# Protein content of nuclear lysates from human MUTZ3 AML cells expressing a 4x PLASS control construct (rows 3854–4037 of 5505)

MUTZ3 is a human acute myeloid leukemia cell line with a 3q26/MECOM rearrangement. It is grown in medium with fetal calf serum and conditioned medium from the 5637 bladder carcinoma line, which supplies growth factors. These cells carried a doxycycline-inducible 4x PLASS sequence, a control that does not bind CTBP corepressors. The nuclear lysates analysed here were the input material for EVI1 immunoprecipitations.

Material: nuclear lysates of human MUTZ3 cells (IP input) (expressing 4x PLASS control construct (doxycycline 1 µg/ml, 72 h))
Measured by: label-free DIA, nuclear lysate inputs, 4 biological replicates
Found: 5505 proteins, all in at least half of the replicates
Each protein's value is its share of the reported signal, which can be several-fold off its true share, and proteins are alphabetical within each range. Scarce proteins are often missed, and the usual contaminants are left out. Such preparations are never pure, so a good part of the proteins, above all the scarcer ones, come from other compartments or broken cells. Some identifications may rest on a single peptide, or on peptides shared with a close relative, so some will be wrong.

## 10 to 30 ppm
Isobutyryl-CoA dehydrogenase, mitochondrial (ACAD8) [Q9UKU7]: known location: mitochondrion; Isoform of P63261, Actin, cytoplasmic 2 (ACTG1) [K7EM38]; Isoform of P00813, Adenosine deaminase (ADA) [A0A8Q3SI46]; A-kinase anchor protein 13 (AKAP13) [Q12802]: known location: cytoplasm and cytosol; A-kinase anchor protein 9 (AKAP9) [Q99996]: known location: Golgi and cytoplasm; tRNA endonuclease ANKZF1 (ANKZF1) [Q9H8Y5]: known location: cytoplasm; Rho guanine nucleotide exchange factor 7 (ARHGEF7) [Q14155]: known location: cell junction and focal adhesion; Atlastin-3 (ATL3) [Q6DD88]: known location: endoplasmic reticulum; ATP synthase F(1) complex subunit epsilon, mitochondrial (ATP5F1E/ATP5F1EP2) [P56381]: known location: mitochondrion; Branched-chain-amino-acid aminotransferase, mitochondrial (BCAT2) [O15382]: known location: mitochondrion; BLOC-1-related complex subunit 6 (BORCS6) [Q96GS4]: known location: lysosome; UPF0690 protein C1orf52 (C1orf52) [Q8N6N3]; Caspase-3 (CASP3) [P42574]: known location: cytoplasm; Coiled-coil domain-containing protein 174 (CCDC174) [Q6PII3]: known location: nucleus; Ceramide synthase 4 (CERS4) [Q9HA82]: known location: endoplasmic reticulum; Carbohydrate sulfotransferase 14 (CHST14) [Q8NCH0]: known location: Golgi; CCR4-NOT transcription complex subunit 9 (CNOT9) [Q92600]: known location: nucleus and cytoplasm; Centriolin (CNTRL) [Q7Z7A1]: known location: cytoplasm and cytoskeleton; 2-methoxy-6-polyprenyl-1,4-benzoquinol methylase, mitochondrial (COQ5) [Q5HYK3]: known location: mitochondrion; CXXC motif containing zinc binding protein (CZIB) [Q9NWV4]; DDB1- and CUL4-associated factor 1 (DCAF1) [Q9Y4B6]: known location: cytoplasm and nucleus; DCN1-like protein 4 (DCUN1D4) [Q92564]: known location: nucleus; ATP-dependent RNA helicase DHX29 (DHX29) [Q7Z478]: known location: cytoplasm; Dynein axonemal assembly factor 10 (DNAAF10) [Q96MX6]: known location: dynein axonemal particle; Deoxynucleotidyltransferase terminal-interacting protein 2 (DNTTIP2) [Q5QJE6]: known location: nucleus and nucleolus; Eukaryotic translation initiation factor 4E transporter (EIF4ENIF1) [Q9NRA8]: known location: cytoplasm and p-body.
DNA excision repair protein ERCC-5 (ERCC5) [P28715]: known location: nucleus and chromosome; F-box only protein 11 (FBXO11) [Q86XK2]: known location: nucleus and chromosome; ARF GTPase-activating protein GIT2 (GIT2) [Q14161]; Glutaminase kidney isoform, mitochondrial (GLS) [O94925]: known location: mitochondrion and cytoplasm; G patch domain-containing protein 8 (GPATCH8) [Q9UKJ3]; GRB2-related adapter protein (GRAP) [Q13588]: known location: membrane and synapse; Beta-hexosaminidase subunit alpha (HEXA) [P06865]: known location: lysosome; Zinc finger protein 40 (HIVEP1) [P15822]: known location: nucleus and cytoplasm; Putative heat shock protein HSP 90-alpha A4 (HSP90AA4P) [Q58FG1]: known location: cytoplasm; U3 small nucleolar ribonucleoprotein protein IMP4 (IMP4) [Q96G21]: known location: nucleus and nucleolus; Inverted formin-2 (INF2) [Q27J81]: known location: cytoplasm and perinuclear region; LEM domain-containing protein 2 (LEMD2) [Q8NC56]: known location: nucleus and cytoplasm; Protein LLP homolog (LLPH) [Q9BRT6]: known location: nucleus and nucleolus; Isoform of Q8WWI1, LIM domain only protein 7 (LMO7) [F8WD26]; Acyl-CoA:lysophosphatidylglycerol acyltransferase 1 (LPGAT1) [Q92604]: known location: endoplasmic reticulum; Leucine-rich repeat and calponin homology domain-containing protein 1 (LRCH1) [Q9Y2L9]: known location: cytoplasm; Leucine-rich repeat-containing protein 7 (LRRC7) [Q96NW7]: known location: cytoplasm and postsynaptic density; Midasin (MDN1) [Q9NU22]: known location: nucleus and nucleolus; 2-acylglycerol O-acyltransferase 1 (MOGAT1) [Q96PD6]: known location: endoplasmic reticulum; rRNA methyltransferase 1, mitochondrial (MRM1) [Q6IN84]: known location: mitochondrion; Large ribosomal subunit protein mL42 (MRPL42) [Q9Y6G3]: known location: mitochondrion; Mitochondrial carrier homolog 1 (MTCH1) [Q9NZJ7]: known location: mitochondrion; Unconventional myosin-Ib (MYO1B) [O43795]; Uncharacterized protein NKAPD1 (NKAPD1) [Q6ZUT1]; Nucleolar protein 12 (NOL12) [Q9UGY1]: known location: nucleus and nucleolus; 8-oxo-dGDP phosphatase NUDT18 (NUDT18) [Q6ZVK8].
Polyadenylate-binding protein 4 (PABPC4) [Q13310]: known location: cytoplasm; Pre-B-cell leukemia transcription factor 3 (PBX3) [P40426]: known location: nucleus; Phosphoinositide 3-kinase regulatory subunit 4 (PIK3R4) [Q99570]: known location: late endosome and cytoplasmic vesicle; DNA-directed RNA polymerase III subunit RPC6 (POLR3F) [Q9H1D9]: known location: nucleus; Proteasome subunit alpha type-2 (PSMA2) [P25787]: known location: cytoplasm and nucleus; Proteasome subunit beta type-3 (PSMB3) [P49720]: known location: cytoplasm and nucleus; Proteasome subunit beta type-8 (PSMB8) [P28062]: known location: cytoplasm and nucleus; Receptor-type tyrosine-protein phosphatase eta (PTPRJ) [Q12913]: known location: cell membrane and cell projection; Ras-related protein Rab-4B (RAB4B) [P61018]: known location: cell membrane and early endosome membrane; RNA binding protein fox-1 homolog 2 (RBFOX2) [O43251]: known location: nucleus and cytoplasm; Reticulocalbin-1 (RCN1) [Q15293]: known location: endoplasmic reticulum; Ribosomal oxygenase 1 (RIOX1) [Q9H6W3]: known location: nucleus and nucleolus; Ribosomal protein eL22-like (RPL22L1) [Q6P5R6]; Ribosomal protein S6 kinase-like 1 (RPS6KL1) [Q9Y6S9]; S-adenosylmethionine-dependent nucleotide dehydratase RSAD2 (RSAD2) [Q8WXG1]: known location: endoplasmic reticulum and Golgi; SUMO-activating enzyme subunit 1 (SAE1) [Q9UBE0]: known location: nucleus; Scavenger receptor class F member 1 (SCARF1) [Q14162]: known location: membrane; Ethanolaminephosphotransferase 1 (SELENOI) [Q9C0D9]: known location: endoplasmic reticulum; Selenide, water dikinase 2 (SEPHS2) [Q99611]; Sphingosine-1-phosphate lyase 1 (SGPL1) [O95470]: known location: endoplasmic reticulum; Homeobox protein SIX6 (SIX6) [O95475]: known location: nucleus; Solute carrier family 2, facilitated glucose transporter member 1 (SLC2A1) [P11166]: known location: cell membrane and melanosome; Stromal membrane-associated protein 2 (SMAP2) [Q8WU79]: known location: cytoplasm; Essential MCU regulator, mitochondrial (SMDT1) [Q9H4I9]: known location: mitochondrion; Syntaxin-17 (STX17) [P56962]: known location: endoplasmic reticulum and smooth endoplasmic reticulum membrane; Succinate--CoA ligase [GDP-forming] subunit beta, mitochondrial (SUCLG2) [Q96I99]: known location: mitochondrion.
Protein TASOR (TASOR) [Q9UK61]: known location: nucleus and chromosome; TIR domain-containing adapter molecule 2 (TICAM2/TMED7) [Q86XR7]: known location: cytoplasm and Golgi; Activating signal cointegrator 1 (TRIP4) [Q15650]: known location: nucleus and cytoplasm; Ubl carboxyl-terminal hydrolase 18 (USP18) [Q9UMW8]: known location: cytoplasm and nucleus; Vitamin D3 receptor (VDR) [P11473]: known location: nucleus and cytoplasm; WD repeat and FYVE domain-containing protein 3 (WDFY3) [Q8IZQ1]: known location: nucleus and cytoplasm; ATPase WRNIP1 (WRNIP1) [Q96S55]: known location: nucleus and cytoplasm; Zinc finger protein 580 (ZNF580) [Q9UK33]: known location: nucleus.

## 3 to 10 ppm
Angio-associated migratory cell protein (AAMP) [Q13685]: known location: cell membrane and cytoplasm; Isoform of Q96AP0, Adrenocortical dysplasia protein homolog (ACD) [A0A8Q3SHY1]; 2-aminoethanethiol dioxygenase (ADO) [Q96SZ5]; Isoform of Q9BVK2, Alpha-1,3-glucosyltransferase (ALG8) [A0A7P0T810]; Adenomatous polyposis coli protein (APC) [P25054]: known location: cell junction and adherens junction; Cyclic AMP-dependent transcription factor ATF-1 (ATF1) [P18846]: known location: nucleus; Serine/threonine-protein kinase ATR (ATR) [Q13535]: known location: nucleus and chromosome; Aurora kinase A (AURKA) [O14965]: known location: cytoplasm and cytoskeleton; BAG family molecular chaperone regulator 5 (BAG5) [Q9UL15]; Beclin-1 (BECN1) [Q14457]: known location: cytoplasm and Golgi; Biogenesis of lysosome-related organelles complex 1 subunit 2 (BLOC1S2) [Q6QNY1]: known location: cytoplasm and cytoskeleton; BCL2/adenovirus E1B 19 kDa protein-interacting protein 3-like (BNIP3L) [O60238]: known location: nucleus and endoplasmic reticulum; Bromodomain-containing protein 1 (BRD1) [O95696]: known location: nucleus and chromosome; Caspase recruitment domain-containing protein 19 (CARD19) [Q96LW7]: known location: nucleus and endoplasmic reticulum; Coiled-coil and C2 domain-containing protein 1B (CC2D1B) [Q5T0F9]: known location: nucleus; Cyclin-Y (CCNY) [Q8ND76]: known location: cell membrane and nucleus.
Sororin (CDCA5) [Q96FF9]: known location: nucleus and chromosome; Putative coiled-coil-helix-coiled-coil-helix domain-containing protein CHCHD2P9, mitochondrial (CHCHD2P9/CHCHD2) [Q5T1J5]: known location: mitochondrion; Anamorsin (CIAPIN1) [Q6FI81]: known location: cytoplasm and nucleus; CAP-Gly domain-containing linker protein 2 (CLIP2) [Q9UDT6]: known location: cytoplasm and cytoskeleton; UMP-CMP kinase 2, mitochondrial (CMPK2) [Q5EBM0]: known location: mitochondrion; Cytohesin-1 (CYTH1) [Q15438]: known location: cell membrane and cytoplasm; Dynactin subunit 5 (DCTN5) [Q9BTE1]: known location: cytoplasm and cytoskeleton; Deoxyribose-phosphate aldolase (DERA) [Q9Y315]: known location: cytoplasm and cytoplasmic granule; Diablo IAP-binding mitochondrial protein (DIABLO) [Q9NR28]: known location: mitochondrion and cytoplasm; Docking protein 3 (DOK3) [Q7L591]: known location: cytoplasm and cell membrane; Transcription factor E4F1 (E4F1) [Q66K89]: known location: nucleus and nucleoplasm; readthrough, Transmembrane 9 superfamily member (E9PSI1); Nondiscriminating glutamyl-tRNA synthetase EARS2, mitochondrial (EARS2) [Q5JPH6]: known location: mitochondrion; Eukaryotic translation initiation factor 4E-binding protein 1 (EIF4EBP1) [Q13541]: known location: cytoplasm and nucleus; RNA polymerase II elongation factor ELL (ELL) [P55199]: known location: nucleus and cajal body; Epsin-1 (EPN1) [Q9Y6I3]: known location: cytoplasm and cell membrane.
Persulfide dioxygenase ETHE1, mitochondrial (ETHE1) [O95571]: known location: cytoplasm and nucleus; Constitutive coactivator of PPAR-gamma-like protein 1 (FAM120A) [Q9NZB2]: known location: cytoplasm and cell membrane; High affinity immunoglobulin epsilon receptor subunit gamma (FCER1G) [P30273]: known location: cell membrane; FYVE, RhoGEF and PH domain-containing protein 3 (FGD3) [Q5JSP0]: known location: cytoplasm and cytoskeleton; FYVE, RhoGEF and PH domain-containing protein 5 (FGD5) [Q6ZNL6]: known location: cytoplasm and cytoskeleton; Peptidyl-prolyl cis-trans isomerase FKBP10 (FKBP10) [Q96AY3]: known location: endoplasmic reticulum; Extracellular matrix organizing protein FRAS1 (FRAS1) [Q86XX4]: known location: cell membrane; Ferritin heavy chain (FTH1) [P02794]: known location: cytoplasm and lysosome; GDP-L-fucose synthase (GFUS) [Q13630]; Golgi integral membrane protein 4 (GOLIM4) [O00461]: known location: Golgi and endosome membrane; GRIP1-associated protein 1 (GRIPAP1) [Q4V328]: known location: early endosome membrane and recycling endosome membrane; Genetic suppressor element 1 (GSE1) [Q14687]; Very-long-chain (3R)-3-hydroxyacyl-CoA dehydratase 4 (HACD4) [Q5VWC8]: known location: endoplasmic reticulum; HAUS augmin-like complex subunit 1 (HAUS1) [Q96CS2]: known location: cytoplasm and cytoskeleton; Haloacid dehalogenase-like hydrolase domain-containing protein 2 (HDHD2) [Q9H0R4]; Haloacid dehalogenase-like hydrolase domain-containing 5 (HDHD5) [Q9BXW7].
3'-5' exoribonuclease HELZ2 (HELZ2) [Q9BYK8]: known location: cytoplasm; Abasic site processing protein HMCES (HMCES) [Q96FZ2]: known location: chromosome; High mobility group protein HMGI-C (HMGA2) [P52926]: known location: nucleus; Little elongation complex subunit 2 (ICE2) [Q659A1]: known location: nucleus; Inhibitor of growth protein 5 (ING5) [Q8WYH8]: known location: nucleus and chromosome; Integrin alpha-6 (ITGA6) [P23229]: known location: cell membrane; Inositol 1,4,5-trisphosphate-gated calcium channel ITPR3 (ITPR3) [Q14573]: known location: endoplasmic reticulum and cytoplasmic vesicle; Dual specificity mitogen-activated protein kinase kinase 1 (MAP2K1) [Q02750]: known location: cytoplasm and cytoskeleton; MAP7 domain-containing protein 3 (MAP7D3) [Q8IWC1]: known location: cytoplasm and cytoskeleton; Acyl-coenzyme A thioesterase MBLAC2 (MBLAC2) [Q68D91]: known location: endoplasmic reticulum and cell membrane; Macrophage mannose receptor 1 (MRC1) [P22897]: known location: endosome membrane and cell membrane; N-alpha-acetyltransferase 30 (NAA30) [Q147X3]: known location: cytoplasm and nucleus; Na(+)/H(+) exchange regulatory cofactor NHE-RF2 (NHERF2) [Q15599]: known location: endomembrane system and nucleus; Kinetochore-associated protein NSL1 homolog (NSL1) [Q96IY1]: known location: nucleus and chromosome; RNA cytosine C(5)-methyltransferase NSUN2 (NSUN2) [Q08J23]: known location: nucleus and nucleolus; Cytosolic 5'-nucleotidase 3A (NT5C3A) [Q9H0P0]: known location: cytoplasm and endoplasmic reticulum.
Outer dense fiber protein 2 (ODF2) [Q5BJF6]: known location: cytoplasm and cytoskeleton; Protein odr-4 homolog (ODR4) [Q5SWX8]: known location: membrane; Presenilin-associated rhomboid-like protein, mitochondrial (PARL) [Q9H300]: known location: mitochondrion and nucleus; Peroxisomal trans-2-enoyl-CoA reductase (PECR) [Q9BY49]: known location: peroxisome; Prefoldin subunit 6 (PFDN6) [O15212]; Phosphomevalonate kinase (PMVK) [Q15126]: known location: cytoplasm and cytosol; DNA-directed RNA polymerase III subunit RPC3 (POLR3C) [Q9BUI4]: known location: nucleus; Amidophosphoribosyltransferase (PPAT) [Q06203]; U4/U6 small nuclear ribonucleoprotein Prp4 (PRPF4) [O43172]: known location: nucleus; 26S proteasome non-ATPase regulatory subunit 1 (PSMD1) [Q99460]; RNA exonuclease 1 homolog (REXO1) [Q8N1G1]: known location: nucleus; E3 ubiquitin-protein ligase RLIM (RLIM) [Q9NVW2]: known location: nucleus; Reactive oxygen species modulator 1 (ROMO1) [P60602]: known location: mitochondrion; Ribosomal protein uL30-like (RPL7L1) [Q6DKI1]; SAC3 domain-containing protein 1 (SAC3D1) [A6NKF1]: known location: cytoplasm and cytoskeleton; Sentrin-specific protease 1 (SENP1) [Q9P0U3]: known location: nucleus and cytoplasm.
Equilibrative nucleoside transporter 1 (SLC29A1) [Q99808]: known location: basolateral cell membrane and apical cell membrane; Small integral membrane protein 8 (SMIM8) [Q96KF7]: known location: membrane; Polyprenal reductase (SRD5A3) [Q9H8P0]: known location: endoplasmic reticulum; TBC domain-containing protein kinase-like protein (TBCK) [Q8TEA7]: known location: cytoplasm and cytoskeleton; Transcription factor E2-alpha (TCF3) [P15923]: known location: nucleus; T-cell leukemia homeobox protein 1 (TLX1) [P31314]: known location: nucleus; DNA topoisomerase I, mitochondrial (TOP1MT) [Q969P6]: known location: mitochondrion; Torsin-4A (TOR4A) [Q9NXH8]: known location: membrane; Protein-tyrosine sulfotransferase 2 (TPST2) [O60704]: known location: Golgi; Tubulin--tyrosine ligase-like protein 12 (TTLL12) [Q14166]: known location: cytoplasm and midbody; Ubiquitin-conjugating enzyme E2 G2 (UBE2G2) [P60604]: known location: endoplasmic reticulum and lipid droplet; Ubiquinol-cytochrome c reductase complex assembly factor 5 (UQCC5) [Q8WVI0]: known location: mitochondrion; Unconventional prefoldin RPB5 interactor 1 (URI1) [O94763]: known location: nucleus and cytoplasm; GATOR2 complex protein WDR59 (WDR59) [Q6PJI9]: known location: lysosome; Zinc finger and BTB domain-containing protein 39 (ZBTB39) [O15060]: known location: nucleus; Zinc finger MIZ domain-containing protein 1 (ZMIZ1) [Q9ULJ6]: known location: nucleus and nucleoplasm.
Zinc finger protein 24 (ZNF24) [P17028]: known location: nucleus; Zinc finger protein 8 (ZNF8) [P17098]: known location: nucleus.